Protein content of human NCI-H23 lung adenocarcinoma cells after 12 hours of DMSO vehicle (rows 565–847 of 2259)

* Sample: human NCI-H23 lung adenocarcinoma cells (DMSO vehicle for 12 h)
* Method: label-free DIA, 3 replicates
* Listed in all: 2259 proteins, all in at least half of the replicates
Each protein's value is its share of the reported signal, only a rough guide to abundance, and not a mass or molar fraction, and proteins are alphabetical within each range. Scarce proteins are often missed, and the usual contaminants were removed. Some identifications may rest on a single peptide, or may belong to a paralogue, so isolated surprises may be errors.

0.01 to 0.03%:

| gene | protein |
| --- | --- |
| AARS1 | Alanine--tRNA ligase, cytoplasmic |
| ABCF1 | ATP-binding cassette sub-family F member 1 |
| ACADVL | Very long-chain specific acyl-CoA dehydrogenase, mitochondrial |
| ACAT1 | Acetyl-CoA acetyltransferase, mitochondrial |
| ACOT13 | Acyl-coenzyme A thioesterase 13 |
| ACP1 | Low molecular weight phosphotyrosine protein phosphatase |
| ACTL6A | Actin-like protein 6A |
| ADAR | Double-stranded RNA-specific adenosine deaminase |
| ADH5 | Alcohol dehydrogenase class-3 |
| AHCYL1 | S-adenosylhomocysteine hydrolase-like protein 1 |
| AIFM1 | Apoptosis-inducing factor 1, mitochondrial |
| ALYREF | THO complex subunit 4 |
| API5 | Apoptosis inhibitor 5 |
| ARF5 | ADP-ribosylation factor 5 |
| ARPC1B | Actin-related protein 2/3 complex subunit 1B |
| ATP2A3/ATP2A2 | Sarcoplasmic/endoplasmic reticulum calcium ATPase 3 |
| ATP5F1C | ATP synthase F(1) complex subunit gamma, mitochondrial |
| ATP5PB | ATP synthase peripheral stalk subunit b, mitochondrial |
| BACC1 | BPTF-associated chromatin complex component 1 |
| BAG6 | Large proline-rich protein BAG6 |
| BANF1 | Barrier-to-autointegration factor |
| BOLA2 | BolA-like protein 2 |
| BOP1 | Ribosome biogenesis protein BOP1 |
| BUB1B | Mitotic checkpoint serine/threonine-protein kinase BUB1 beta |
| BZW1 | eIF5-mimic protein 2 |
| BZW2 | eIF5-mimic protein 1 |
| C11orf98 | Uncharacterized protein C11orf98 |
| CACYBP | Calcyclin-binding protein |
| CALU | Calumenin |
| CAPZA2 | F-actin-capping protein subunit alpha-2 |
| CAPZB | F-actin-capping protein subunit beta |
| CARS1 | Cysteine--tRNA ligase, cytoplasmic |
| CAST | Calpastatin |
| CCDC124 | Coiled-coil domain-containing protein 124 |
| CDC42 | Cell division control protein 42 homolog |
| CDC5L | Cell division cycle 5-like protein |
| CDK2 | Cyclin-dependent kinase 2 |
| CGAS | Cyclic GMP-AMP synthase |
| CGGBP1 | CGG triplet repeat-binding protein 1 |
| CHD4 | Chromodomain-helicase-DNA-binding protein 4 |
| CHRAC1 | Chromatin accessibility complex protein 1 |
| COLGALT1 | Procollagen galactosyltransferase 1 |
| COPB2 | Coatomer subunit beta' |
| COPS4 | COP9 signalosome complex subunit 4 |
| COPZ1 | Coatomer subunit zeta-1 |
| CORO1B | Coronin-1B |
| CORO1C | Coronin-1C |
| COX5A | Cytochrome c oxidase subunit 5A, mitochondrial |
| CRYZ | Quinone oxidoreductase |
| CSTF2 | Cleavage stimulation factor subunit 2 |
| CTSD | Cathepsin D |
| DCTN2 | Dynactin subunit 2 |
| DCTPP1 | dCTP pyrophosphatase 1 |
| DDB1 | DNA damage-binding protein 1 |
| DDX17 | Probable ATP-dependent RNA helicase DDX17 |
| DDX18 | ATP-dependent RNA helicase DDX18 |
| DDX19A/DDX19B | ATP-dependent RNA helicase DDX19A |
| DDX27 | Probable ATP-dependent RNA helicase DDX27 |
| DDX42 | ATP-dependent RNA helicase DDX42 |
| DDX6 | Probable ATP-dependent RNA helicase DDX6 |
| DEK | Protein DEK |
| DFFA | DNA fragmentation factor subunit alpha |
| DHX15 | ATP-dependent RNA helicase DHX15 |
| DNAAF5 | Dynein axonemal assembly factor 5 |
| DNAJC7 | DnaJ homolog subfamily C member 7 |
| DNAJC8 | DnaJ homolog subfamily C member 8 |
| DPP3 | Dipeptidyl peptidase 3 |
| DRG1 | Developmentally-regulated GTP-binding protein 1 |
| DSTN | Destrin |
| DUSP23 | Dual specificity protein phosphatase 23 |
| ECHS1 | Enoyl-CoA hydratase, mitochondrial |
| EIF2A | Eukaryotic translation initiation factor 2A |
| EIF3J | Eukaryotic translation initiation factor 3 subunit J |
| EIF3L | Eukaryotic translation initiation factor 3 subunit L |
| EIF4G1 | Eukaryotic translation initiation factor 4 gamma 1 |
| EIF4G2 | Eukaryotic translation initiation factor 4 gamma 2 |
| ELOB | Elongin-B |
| ERP29 | Endoplasmic reticulum resident protein 29 |
| ETFB | Electron transfer flavoprotein subunit beta |
| FABP5 | Fatty acid-binding protein 5 |
| FEN1 | Flap endonuclease 1 |
| FHL1 | Four and a half LIM domains protein 1 |
| FHL2 | Four and a half LIM domains protein 2 |
| FKBP1A | Peptidyl-prolyl cis-trans isomerase FKBP1A |
| FKBP3 | Peptidyl-prolyl cis-trans isomerase FKBP3 |
| FLNC | Filamin-C |
| FXR2/FXR1 | RNA-binding protein FXR2 |
| G3BP2 | Ras GTPase-activating protein-binding protein 2 |
| G6PD | Glucose-6-phosphate 1-dehydrogenase |
| GCN1 | Stalled ribosome sensor GCN1 |
| GLOD4 | Glyoxalase domain-containing protein 4 |
| GLRX3 | Glutaredoxin-3 |
| GMFB | Glia maturation factor beta |
| GNAI3/GNAI1/GNAI2/… | Guanine nucleotide-binding protein G(i) subunit alpha-3 |
| GNL3 | Guanine nucleotide-binding protein-like 3 |
| GOT1 | Aspartate aminotransferase, cytoplasmic |
| GPS1 | COP9 signalosome complex subunit 1 |
| GRSF1 | G-rich sequence factor 1 |
| GRWD1 | Glutamate-rich WD repeat-containing protein 1 |
| GSPT2/GSPT1 | Eukaryotic peptide chain release factor GTP-binding subunit ERF3B |
| GSR | Glutathione reductase, mitochondrial |
| GSS | Glutathione synthetase |
| GSTM3/GSTM5/GSTM2 | Glutathione S-transferase Mu 3 |
| GTF2A2 | Transcription initiation factor IIA subunit 2 |
| H1-0 | Histone H1.0 |
| H2AZ1/H2AZ2 | Histone H2A.Z |
| HARS1/HARS2 | Histidine--tRNA ligase, cytoplasmic |
| HEATR1 | HEAT repeat-containing protein 1 |
| HGS | Hepatocyte growth factor-regulated tyrosine kinase substrate |
| HINT2 | Adenosine 5'-monophosphoramidase HINT2 |
| HMGA2 | High mobility group protein HMGI-C |
| HMGB3 | High mobility group protein B3 |
| HNRNPR | Heterogeneous nuclear ribonucleoprotein R |
| HNRNPUL1 | Heterogeneous nuclear ribonucleoprotein U-like protein 1 |
| HPRT1 | Hypoxanthine-guanine phosphoribosyltransferase |
| HSD17B4 | Peroxisomal multifunctional enzyme type 2 |
| HYOU1 | Hypoxia up-regulated protein 1 |
| IARS1 | Isoleucine--tRNA ligase, cytoplasmic |
| IDH1 | Isocitrate dehydrogenase [NADP] cytoplasmic |
| IGF2BP1 | Insulin-like growth factor 2 mRNA-binding protein 1 |
| IMMT | MICOS complex subunit MIC60 |
| IMP4 | U3 small nucleolar ribonucleoprotein protein IMP4 |
| INA | Alpha-internexin |
| ITGB1 | Integrin beta-1 |
| KARS1 | Lysine--tRNA ligase |
| KIF5B/KIF5A/KIF5C | Kinesin-1 heavy chain |
| KPNA4 | Importin subunit alpha-3 |
| KPNA6 | Importin subunit alpha-7 |
| KTN1 | Kinectin |
| LAMP1 | Lysosome-associated membrane glycoprotein 1 |
| LANCL1 | Glutathione S-transferase LANCL1 |
| LARS1 | Leucine--tRNA ligase, cytoplasmic |
| LASP1 | LIM and SH3 domain protein 1 |
| LIMA1 | LIM domain and actin-binding protein 1 |
| LMAN2 | Vesicular integral-membrane protein VIP36 |
| LRRC47 | Leucine-rich repeat-containing protein 47 |
| LSM3 | U6 snRNA-associated Sm-like protein LSm3 |
| LSM7 | U6 snRNA-associated Sm-like protein LSm7 |
| LTA4H | Leukotriene A-4 hydrolase |
| LUC7L2/LUC7L | Putative RNA-binding protein Luc7-like 2 |
| MAGOH/MAGOHB | Protein mago nashi homolog |
| MAPRE1 | Microtubule-associated protein RP/EB family member 1 |
| MAT2A | S-adenosylmethionine synthase isoform type-2 |
| METAP1 | Methionine aminopeptidase 1 |
| MMP3 | Stromelysin-1 |
| MRPS18B | Small ribosomal subunit protein mS40 |
| MRPS34 | Small ribosomal subunit protein mS34 |
| MRTO4 | mRNA turnover protein 4 homolog |
| MSH2 | DNA mismatch repair protein Msh2 |
| MSH6 | DNA mismatch repair protein Msh6 |
| MTHFD1L | Monofunctional C1-tetrahydrofolate synthase, mitochondrial |
| MTHFD2 | Bifunctional methylenetetrahydrofolate dehydrogenase/cyclohydrolase, mitochondrial |
| MTPN | Myotrophin |
| MYG1 | MYG1 exonuclease |
| NAMPT | Nicotinamide phosphoribosyltransferase |
| NAP1L4 | Nucleosome assembly protein 1-like 4 |
| NAT10 | RNA cytidine acetyltransferase |
| NCAPD2 | Condensin complex subunit 1 |
| NCAPH | Condensin complex subunit 2 |
| NDUFS3 | NADH dehydrogenase [ubiquinone] iron-sulfur protein 3, mitochondrial |
| NDUFV2 | NADH dehydrogenase [ubiquinone] flavoprotein 2, mitochondrial |
| NNMT | Nicotinamide N-methyltransferase |
| NOP56 | Nucleolar protein 56 |
| NOP58 | Nucleolar protein 58 |
| NPEPPSL1/NPEPPS | Puromycin-sensitive aminopeptidase-like protein |
| NSF | Vesicle-fusing ATPase |
| NSFL1C | NSFL1 cofactor p47 |
| NTMT1 | N-terminal Xaa-Pro-Lys N-methyltransferase 1 |
| NUDCD2 | NudC domain-containing protein 2 |
| NUDT5 | ADP-sugar pyrophosphatase |
| NUMA1 | Nuclear mitotic apparatus protein 1 |
| NUP155 | Nuclear pore complex protein Nup155 |
| NUP205 | Nuclear pore complex protein Nup205 |
| NUP93 | Nuclear pore complex protein Nup93 |
| P4HB | Protein disulfide-isomerase |
| PAK2 | Serine/threonine-protein kinase PAK 2 |
| PBDC1 | Protein PBDC1 |
| PDAP1 | 28 kDa heat- and acid-stable phosphoprotein |
| PDCD6IP | Programmed cell death 6-interacting protein |
| PDHA1 | Pyruvate dehydrogenase E1 component subunit alpha, somatic form, mitochondrial |
| PEPD | Xaa-Pro dipeptidase |
| PFAS | Phosphoribosylformylglycinamidine synthase |
| PGD | 6-phosphogluconate dehydrogenase, decarboxylating |
| PGLS | 6-phosphogluconolactonase |
| POLR1C | DNA-directed RNA polymerases I and III subunit RPAC1 |
| POLR2A | DNA-directed RNA polymerase II subunit RPB1 |
| PPAN | Suppressor of SWI4 1 homolog |
| PPP1CA | Serine/threonine-protein phosphatase PP1-alpha catalytic subunit |
| PPP2CB/PPP2CA | Serine/threonine-protein phosphatase 2A catalytic subunit beta isoform |
| PRKCSH | Glucosidase 2 subunit beta |
| PRMT1 | Protein arginine N-methyltransferase 1 |
| PRPF40A | Pre-mRNA-processing factor 40 homolog A |
| PSAT1 | Phosphoserine aminotransferase |
| PSMB2 | Proteasome subunit beta type-2 |
| PSMB3 | Proteasome subunit beta type-3 |
| PSMB5 | Proteasome subunit beta type-5 |
| PSMC1 | 26S proteasome regulatory subunit 4 |
| PSMC2 | 26S proteasome regulatory subunit 7 |
| PSMC6 | 26S proteasome regulatory subunit 10B |
| PSMD1 | 26S proteasome non-ATPase regulatory subunit 1 |
| PSMD3 | 26S proteasome non-ATPase regulatory subunit 3 |
| PSMD4/PIPSL | 26S proteasome non-ATPase regulatory subunit 4 |
| PSMD6 | 26S proteasome non-ATPase regulatory subunit 6 |
| PSMD7 | 26S proteasome non-ATPase regulatory subunit 7 |
| PSME3 | Proteasome activator complex subunit 3 |
| PTPA | Serine/threonine-protein phosphatase 2A activator |
| QNG1 | Queuosine 5'-phosphate N-glycosylase/hydrolase |
| RBBP4/RBBP7 | Histone-binding protein RBBP4 |
| RBM14 | RNA-binding protein 14 |
| RCN1 | Reticulocalbin-1 |
| RHOA/RHOC/RHOB | Transforming protein RhoA |
| RNPEP | Aminopeptidase B |
| RPL39/RPL39P5 | Large ribosomal subunit protein eL39 |
| RPL9 | Large ribosomal subunit protein uL6 |
| RPRD1B | Regulation of nuclear pre-mRNA domain-containing protein 1B |
| RPS17 | Small ribosomal subunit protein eS17 |
| RRP12 | RRP12-like protein |
| RRP9 | U3 small nucleolar RNA-interacting protein 2 |
| RSU1 | Ras suppressor protein 1 |
| SAFB | Scaffold attachment factor B1 |
| SBDS | Ribosome maturation protein SBDS |
| SCAMP3 | Secretory carrier-associated membrane protein 3 |
| SCFD2 | Sec1 family domain-containing protein 2 |
| SEC31A | Protein transport protein Sec31A |
| SEC61A2/SEC61A1 | Protein transport protein Sec61 subunit alpha isoform 2 |
| SEPTIN2 | Septin-2 |
| SF1 | Splicing factor 1 |
| SF3A3 | Splicing factor 3A subunit 3 |
| SF3B2 | Splicing factor 3B subunit 2 |
| SFXN1 | Sideroflexin-1 |
| SGTA | Small glutamine-rich tetratricopeptide repeat-containing protein alpha |
| SKP1 | S-phase kinase-associated protein 1 |
| SLC1A5 | Neutral amino acid transporter B(0) |
| SLC25A13 | Electrogenic aspartate/glutamate antiporter SLC25A13, mitochondrial |
| SLC3A2 | Amino acid transporter heavy chain SLC3A2 |
| SLC7A5 | Large neutral amino acids transporter small subunit 1 |
| SMAD9/SMAD2/SMAD3 | Mothers against decapentaplegic homolog 9 |
| SNRPA | U1 small nuclear ribonucleoprotein A |
| SNRPA1 | U2 small nuclear ribonucleoprotein A' |
| SNRPD1 | Small nuclear ribonucleoprotein Sm D1 |
| SNU13 | NHP2-like protein 1 |
| SNX3 | Sorting nexin-3 |
| SORD | Sorbitol dehydrogenase |
| SPTAN1 | Spectrin alpha chain, non-erythrocytic 1 |
| SPTBN1 | Spectrin beta chain, non-erythrocytic 1 |
| SRP68 | Signal recognition particle subunit SRP68 |
| SRSF1 | Serine/arginine-rich splicing factor 1 |
| SRSF9 | Serine/arginine-rich splicing factor 9 |
| STAT3 | Signal transducer and activator of transcription 3 |
| SUPT4H1 | Transcription elongation factor SPT4 |
| TBC1D8B | TBC1 domain family member 8B |
| TBCA | Tubulin-specific chaperone A |
| TCERG1 | Transcription elongation regulator 1 |
| TCOF1 | Treacle protein |
| TFG | Protein TFG |
| TIGAR | Fructose-2,6-bisphosphatase TIGAR |
| TIMM8A | Mitochondrial import inner membrane translocase subunit Tim8 A |
| TMCO1 | Calcium load-activated calcium channel |
| TMEM109 | Voltage-gated monoatomic cation channel TMEM109 |
| TMEM33 | Transmembrane protein 33 |
| TMSB10 | Thymosin beta-10 |
| TMX1 | Thioredoxin-related transmembrane protein 1 |
| TOP1 | DNA topoisomerase 1 |
| TOP2A | DNA topoisomerase 2-alpha |
| TXNDC5 | Thioredoxin domain-containing protein 5 |
| U2AF2 | Splicing factor U2AF 65 kDa subunit |
| UBA2 | SUMO-activating enzyme subunit 2 |
| UBE2I | SUMO-conjugating enzyme UBC9 |
| UBE2S | Ubiquitin-conjugating enzyme E2 S |
| UBQLN4 | Ubiquilin-4 |
| UBXN1 | UBX domain-containing protein 1 |
| UFM1 | Ubiquitin-fold modifier 1 |
| UGP2 | UTP--glucose-1-phosphate uridylyltransferase |
| UHRF1 | E3 ubiquitin-protein ligase UHRF1 |
| UPF1 | Regulator of nonsense transcripts 1 |
| UQCRC1 | Cytochrome b-c1 complex subunit 1, mitochondrial |
| UQCRFS1/UQCRFS1P1 | Cytochrome b-c1 complex subunit Rieske, mitochondrial |
| UQCRH | Cytochrome b-c1 complex subunit 6, mitochondrial |
| VPS35 | Vacuolar protein sorting-associated protein 35 |
| WBP11 | WW domain-binding protein 11 |
| WDR43 | WD repeat-containing protein 43 |
| WNK1 | Serine/threonine-protein kinase WNK1 |
| YWHAH | 14-3-3 protein eta |